# Ap2a2 (AP-2 complex subunit alpha-2), Mus musculus (entries 1 to 255 of 510)

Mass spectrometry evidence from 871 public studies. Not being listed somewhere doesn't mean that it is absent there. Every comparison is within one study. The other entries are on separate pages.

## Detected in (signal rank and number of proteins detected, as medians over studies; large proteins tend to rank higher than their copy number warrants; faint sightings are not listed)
* liver sinusoidal endothelial cells — no. 10 of 6500 (1 study)
* liver endothelial cells — no. 17 of 4100 (1 study)
* dorsal root ganglion macrophages — no. 51 of 1900 (1 study)
* mixed forebrain culture — no. 83 of 3300 (1 study)
* hippocampal slice culture — no. 71 of 1800 (1 study)
* prefrontal cortex — no. 150 of 5600 (4 studies, 66 to 180)
* ventral tegmental area — no. 130 of 3200 (1 study)
* preosteoclasts — no. 180 of 5600 (1 study)
* hippocampus — no. 150 of 4100 (48 studies, middle half 120 to 250)
* glomeruli — no. 250 of 9700 (1 study)
* medial prefrontal cortex — no. 120 of 2400 (1 study)
* thalamus — no. 180 of 5200 (2 studies, 170 to 200)
* hippocampal neurons — no. 230 of 7300 (2 studies, 110 to 350)
* striatum — no. 190 of 4700 (11 studies, middle half 150 to 230)
* TtT/GF cells — no. 130 of 2000 (1 study)
* midbrain — no. 210 of 5100 (1 study)
* glomerular endothelial cells — no. 190 of 4000 (1 study)
* hippocampal graft (Homo sapiens with Mus musculus) — no. 260 of 7600 (1 study)
* pericytes — no. 220 of 5000 (1 study)
* cerebral cortex — no. 220 of 4400 (16 studies, middle half 160 to 340)
* reticulocytes — no. 150 of 2000 (1 study)
* iKras PDAC cells — no. 250 of 5100 (1 study)
* hepatocellular carcinoma tumor — no. 120 of 1100 (1 study)
* cortical neurons (Mus musculus with West Nile virus) — no. 250 of 4800 (1 study)
* cultured hippocampal neurons — no. 240 of 4400 (1 study)
* motor cortex — no. 170 of 2100 (1 study)
* skin fibroblasts — no. 270 of 5400 (1 study)
* kidney medullary cells — no. 240 of 4200 (1 study)
* brain — no. 250 of 4400 (48 studies, middle half 170 to 340)
* podocytes — no. 290 of 5500 (2 studies, 170 to 410)
* hippocampal CA pyramidal cell layer — no. 240 of 3800 (1 study)
* corpus callosum — no. 290 of 5100 (2 studies, 130 to 440)
* lung fibroblasts — no. 350 of 7100 (1 study)
* nucleus accumbens — no. 170 of 1700 (4 studies, 120 to 400)
* cortical cultures (Mus musculus with Human alphaherpesvirus 1) — no. 270 of 4100 (1 study)
* cortical neurons — no. 290 of 4900 (9 studies, middle half 160 to 520)
* back skin dermis — no. 200 of 1900 (1 study)
* cortical cultures — no. 290 of 4200 (1 study)
* neural retina — no. 360 of 6200 (2 studies, 220 to 500)
* cortico-hippocampal neurons — no. 280 of 3800 (1 study)
* primary neurons — no. 330 of 5000 (2 studies, 270 to 380)
* dentate gyrus — no. 280 of 3800 (2 studies, 140 to 430)
* mesangial cells — no. 270 of 3500 (1 study)
* kidney glomerulus — no. 450 of 8800 (1 study)
* caudate putamen — no. 190 of 1500 (1 study)
* ear dermis — no. 220 of 2000 (1 study)
* lung neutrophils — no. 320 of 4000 (2 studies, 260 to 380)
* dentate gyrus granule cell layer — no. 310 of 3700 (1 study)
* olfactory bulb — no. 310 of 3600 (3 studies, 220 to 620)
* proximal colon — no. 420 of 5900 (1 study)
* hypothalamus — no. 350 of 3900 (9 studies, middle half 200 to 470)
* back skin — no. 350 of 3600 (1 study)
* forebrain — no. 400 of 4700 (2 studies, 290 to 510)
* forepaw — no. 350 of 3500 (1 study)
* cortex — no. 300 of 2500 (5 studies, 120 to 530)
* medial forebrain bundle — no. 230 of 1500 (1 study)
* lymph node fibroblastic reticular cells — no. 320 of 2800 (1 study)
* calvarial osteoblasts — no. 420 of 4800 (1 study)
* retina — no. 340 of 3000 (16 studies, middle half 180 to 460)
* ventral mesencephalon — no. 240 of 1500 (1 study)
* fibroblasts — no. 500 of 6400 (2 studies, 450 to 550)
* Purkinje cells — no. 320 of 2600 (1 study)
* kidney tubules — no. 490 of 6100 (2 studies, 470 to 510)
* alveolar macrophages — no. 410 of 4000 (1 study)
* peritoneal macrophages — no. 530 of 6800 (1 study)
* cerebellum — no. 380 of 3400 (13 studies, middle half 320 to 520)
* distal colon — no. 510 of 6000 (1 study)
* spinal cord macrophages — no. 600 of 8400 (1 study)
* synovial fluid cells — no. 370 of 3100 (1 study)
* frontal cortex — no. 440 of 4200 (3 studies, 300 to 570)
* peritoneal exudate cells — no. 470 of 4700 (1 study)
* lung — no. 480 of 5000 (21 studies, middle half 390 to 640)
* circle of Willis — no. 450 of 4000 (1 study)
* splenic red pulp macrophages — no. 570 of 6400 (1 study)
* forebrain excitatory neurons — no. 490 of 4700 (1 study)
* peritoneal mast cells — no. 510 of 4700 (1 study)
* ovary — no. 640 of 6900 (2 studies, 480 to 800)
* NSC-34 cells — no. 630 of 6300 (1 study)
* blood basophils — no. 490 of 3700 (1 study)
* kidney — no. 560 of 4800 (28 studies, middle half 380 to 850)
* AML12 cells — no. 530 of 4100 (3 studies, 270 to 600)
* embryo head — no. 720 of 7400 (1 study)
* small intestine — no. 600 of 5200 (3 studies, 500 to 1200)
* embryonic cerebral cortex — no. 660 of 6200 (2 studies, 510 to 810)
* brainstem — no. 600 of 5000 (2 studies, 560 to 640)
* MH22a cells — no. 680 of 6300 (1 study)
* gastruloids — no. 610 of 5000 (1 study)
* gonadal white adipocytes — no. 760 of 7600 (1 study)
* blastocyst — no. 580 of 4300 (4 studies, 230 to 1400)
* cortical astrocytes — no. 720 of 6500 (1 study)
* thoracic aorta — no. 800 of 7900 (1 study)
* head — no. 680 of 5800 (1 study)
* subcutaneous white adipose tissue — no. 700 of 6100 (3 studies, 530 to 1100)
* cerebral microvessels — no. 430 of 2300 (1 study)
* tenocytes — no. 710 of 6200 (1 study)
* adipose tissue — no. 740 of 6500 (1 study)
* KPK cells — no. 560 of 3700 (1 study)
* KP-1 cells — no. 560 of 3600 (1 study)
* anterior presomitic mesoderm — no. 810 of 7500 (1 study)
* spermatocytes — no. 790 of 7000 (1 study)
* Y1 cells — no. 550 of 3400 (1 study)
* cecum — no. 620 of 4200 (1 study)
* somites — no. 830 of 7500 (1 study)
* pancreatic ductal adenocarcinoma xenograft (Homo sapiens with Mus musculus) — no. 510 of 2800 (1 study)
* Th17 cells — no. 650 of 4600 (2 studies, 420 to 880)
* bone marrow monocytes — no. 620 of 4100 (1 study)
* bone marrow-derived dendritic cells (Mus musculus with Murine coronavirus) — no. 490 of 2600 (1 study)
* neocortex — no. 700 of 5100 (1 study)
* thymus — no. 870 of 7800 (3 studies, 550 to 1400)
* mIMCD-3 cells — no. 700 of 5100 (2 studies, 680 to 720)
* ileum — no. 610 of 3800 (2 studies, 320 to 900)
* tail tendon — no. 480 of 2300 (1 study)
* liver-recruited macrophages — no. 670 of 4600 (1 study)
* C2C12 cells — no. 780 of 6100 (2 studies, 670 to 880)
* bone marrow inflammatory monocytes — no. 820 of 6700 (1 study)
* lung endothelial cells — no. 300 of 900 (1 study)
* reprogrammed hepatocytes — no. 630 of 3800 (1 study)
* posterior presomitic mesoderm — no. 880 of 7400 (1 study)
* bone marrow — no. 690 of 4400 (4 studies, 520 to 910)
* skin — no. 540 of 2700 (3 studies, 520 to 1200)
* spermatogonia — no. 810 of 5900 (2 studies, 790 to 820)
* neuroblastoma tumor — no. 950 of 8200 (2 studies, 790 to 1100)
* NIH-3T3 cells — no. 710 of 4600 (8 studies, middle half 470 to 1000)
* diaphragm — no. 830 of 6100 (1 study)
* sciatic nerve — no. 780 of 5500 (6 studies, 150 to 1000)
* cardiac endothelial cells — no. 490 of 2100 (1 study)
* MutuDC cells — no. 860 of 6400 (1 study)
* muscle stem cells — no. 820 of 5900 (2 studies, 630 to 1000)
* subcutaneous adipose tissue — no. 850 of 6200 (2 studies, 760 to 930)
* embryonic fibroblasts — no. 750 of 4800 (26 studies, middle half 590 to 860)
* bone marrow-derived macrophages — no. 640 of 3600 (13 studies, middle half 380 to 770)
* spleen — no. 870 of 6300 (12 studies, middle half 500 to 1000)
* bone marrow neutrophils — no. 670 of 3700 (4 studies, 440 to 890)
* microglia — no. 820 of 5600 (10 studies, middle half 480 to 1400)
* retinal progenitor cells — no. 760 of 4700 (1 study)
* lung tumor — no. 780 of 5000 (2 studies, 540 to 1000)
* dorsal root ganglion — no. 980 of 7900 (3 studies, 530 to 1000)
* spinal cord — no. 630 of 3300 (5 studies, 520 to 810)
* glomerulus — no. 730 of 4200 (5 studies, 260 to 1500)
* neural stem cells — no. 680 of 3600 (4 studies, 230 to 1000)
* stomach — no. 1000 of 7700 (3 studies, 820 to 1200)
* naive CD4+ T cells — no. 670 of 3500 (4 studies, 600 to 1500)
* MEF cells — no. 820 of 5100 (1 study)
* gonadal adipose tissue — no. 920 of 6400 (1 study)
* macrophages — no. 850 of 5500 (2 studies, 620 to 1100)
* LLC cells — no. 860 of 5500 (1 study)
* Pfa1 cells — no. 750 of 4100 (1 study)
* peripheral nerve — no. 640 of 2900 (1 study)
* B16 cells — no. 890 of 5600 (1 study)
* AML cells — no. 900 of 5600 (1 study)
* colon epithelial cells — no. 820 of 4700 (5 studies, 670 to 1200)
* Th2 cells — no. 1000 of 7200 (2 studies, 660 to 1400)
* liver — no. 830 of 4800 (91 studies, middle half 520 to 1000)
* right atrium — no. 900 of 5500 (2 studies, 810 to 980)
* immortalized macrophages — no. 860 of 4900 (1 study)
* cardiac outflow tract — no. 980 of 6200 (1 study)
* colon epithelium (Mus musculus with Citrobacter rodentium) — no. 980 of 6300 (1 study)
* hepatoma cells — no. 1100 of 8600 (1 study)
* Hoxb8-derived neutrophils — no. 780 of 3900 (1 study)
* left atrium — no. 920 of 5300 (2 studies, 840 to 990)
* pulmonary artery smooth muscle cells — no. 590 of 2200 (1 study)
* Neuro-2a cells — no. 910 of 5200 (4 studies, 670 to 1200)
* lacrimal gland — no. 490 of 1500 (1 study)
* jejunum — no. 860 of 4500 (4 studies, 360 to 910)
* Hoxb8-derived macrophages — no. 920 of 5100 (2 studies, 870 to 980)
* GT1-7 cells — no. 790 of 3700 (1 study)
* epididymal white adipose tissue — no. 900 of 4800 (5 studies, 350 to 1400)
* small intestine epithelium — no. 840 of 4200 (2 studies, 540 to 1200)
* cone photoreceptors — no. 440 of 1100 (1 study)
* hepatocytes — no. 950 of 5300 (4 studies, 690 to 2400)
* colon — no. 770 of 3400 (11 studies, middle half 610 to 1100)
* B16-F10 cells — no. 1100 of 7400 (1 study)
* brain endothelial cells — no. 800 of 3700 (6 studies, 320 to 940)
* large intestine — no. 1100 of 7300 (1 study)
* blood progenitor cells — no. 1200 of 8300 (1 study)
* pancreatic epithelial cells — no. 990 of 5400 (1 study)
* blood myeloid cells — no. 1100 of 6000 (1 study)
* MPC3 cells — no. 690 of 2500 (1 study)
* muscle satellite cells — no. 710 of 2700 (1 study)
* superior mesenteric artery — no. 680 of 2400 (1 study)
* lineage-negative bone marrow cells — no. 880 of 4000 (1 study)
* rod photoreceptors — no. 460 of 1100 (1 study)
* NCU10K cells — no. 840 of 3600 (1 study)
* CLU177 cells — no. 910 of 4100 (1 study)
* intestine — no. 1100 of 6000 (4 studies, 330 to 1800)
* ML-1 cells — no. 1200 of 7000 (1 study)
* inhibitory forebrain neurons — no. 880 of 3800 (1 study)
* colon (Mus musculus with Citrobacter rodentium) — no. 990 of 4700 (1 study)
* activated B cells — no. 1300 of 7800 (2 studies)
* neural progenitor cells — no. 720 of 2400 (3 studies, 530 to 1300)
* Ba/F3 cells — no. 1000 of 4900 (3 studies, 760 to 1200)
* MIN6 cells — no. 1100 of 5600 (2 studies, 690 to 1500)
* muscle — no. 880 of 3500 (1 study)
* astrocytes — no. 1200 of 6800 (2 studies, 1200 to 1300)
* pancreatic islets — no. 1100 of 5700 (6 studies, 630 to 1800)
* urine — no. 680 of 2000 (1 study)
* embryonic stem cells — no. 1100 of 4900 (26 studies, middle half 850 to 1200)
* cytotoxic T cells — no. 1200 of 6600 (5 studies, 810 to 1400)
* cortical thymic epithelial cells — no. 840 of 2900 (1 study)
* intestinal organoids — no. 1000 of 4600 (3 studies, 920 to 1600)
* pancreatic cancer organoids — no. 1100 of 5100 (1 study)
* B cells — no. 1300 of 6800 (2 studies, 950 to 1600)
* aortic root — no. 780 of 2400 (1 study)
* 3T3-L1 adipocytes — no. 870 of 3000 (1 study)
* spinal cord neural stem cells — no. 1200 of 5400 (1 study)
* paw skin — no. 1300 of 6900 (2 studies, 1200 to 1500)
* pancreas — no. 1400 of 7000 (3 studies, 1100 to 2100)
* skeletal muscle endothelial cells — no. 460 of 810 (1 study)
* bone marrow-derived dendritic cells — no. 870 of 2900 (2 studies, 560 to 1200)
* cultured microglia — no. 1400 of 7000 (1 study)
* C2C12 myotubes — no. 1000 of 3700 (4 studies, 880 to 1900)
* Hepa 1-6 cells — no. 1400 of 7800 (1 study)
* small mesenteric artery — no. 540 of 1100 (1 study)
* lymph node T cells — no. 1400 of 7000 (1 study)
* pluripotent stem cells — no. 1400 of 7000 (1 study)
* right ventricle — no. 1100 of 4800 (4 studies, 730 to 1600)
* osteoclasts — no. 980 of 3400 (1 study)
* cardiomyocytes — no. 1000 of 3900 (2 studies, 650 to 1400)
* pancreatic cancer cells — no. 1400 of 7100 (1 study)
* fetal liver HSPCs — no. 1000 of 3800 (1 study)
* suprachiasmatic nucleus — no. 650 of 1500 (1 study)
* kidney (Mus musculus with Mouse kidney parvovirus) — no. 770 of 2100 (1 study)
* visceral adipose tissue — no. 1400 of 6300 (2 studies, 870 to 1800)
* spleen T cells — no. 980 of 3300 (1 study)
* CD8+ T cells — no. 1400 of 6500 (14 studies, middle half 1200 to 1900)
* nucleus pulposus — no. 1100 of 4300 (1 study)
* CGR8 cells — no. 1400 of 6000 (1 study)
* brown adipose tissue — no. 1200 of 4300 (11 studies, middle half 940 to 1400)
* aorta — no. 1100 of 4000 (4 studies, 770 to 1100)
* alveolar type 2 cells — no. 1100 of 3700 (1 study)
* kidney cortex — no. 740 of 1700 (2 studies, 470 to 1000)
* rectus femoris muscle — no. 940 of 2700 (1 study)
* abscess interface (Mus musculus with Staphylococcus aureus) — no. 860 of 2200 (1 study)
* heart infarct border zone — no. 990 of 2900 (1 study)
* triceps brachii muscle — no. 820 of 2000 (1 study)
* intestinal epithelial cells — no. 1600 of 7300 (1 study)
* left ventricle — no. 1300 of 4700 (6 studies, 790 to 1600)
* granulosa cells — no. 1100 of 3200 (1 study)
* CD4+ T cells — no. 1500 of 6600 (8 studies, middle half 1300 to 1800)
* kidney abscess (Mus musculus with Staphylococcus aureus) — no. 860 of 2100 (1 study)
* activated splenocytes — no. 1300 of 5000 (1 study)
* mammary xenograft tumor (Homo sapiens with Mus musculus) — no. 1700 of 8100 (1 study)
* heart — no. 1200 of 4000 (28 studies, middle half 880 to 1500)
* testis — no. 1400 of 5500 (8 studies, middle half 1300 to 1700)
* heart endothelial cells — no. 540 of 820 (1 study)
* lung adenocarcinoma cells — no. 1400 of 5500 (1 study)
* gastric epithelial cells — no. 1300 of 4400 (1 study)
* small cell lung cancer cells — no. 1500 of 5700 (1 study)
* heart left ventricle — no. 1000 of 2900 (7 studies, 890 to 1600)
* cornea — no. 660 of 1100 (1 study)
* tendon — no. 1100 of 3000 (2 studies, 1000 to 1100)
* IMG microglial cells — no. 1800 of 7700 (2 studies, 1600 to 1900)
* germinal vesicle oocytes — no. 1200 of 3800 (2 studies, 1000 to 1400)
* middle cerebral artery — no. 660 of 1100 (1 study)
* T cells — no. 1600 of 6100 (3 studies, 1500 to 2100)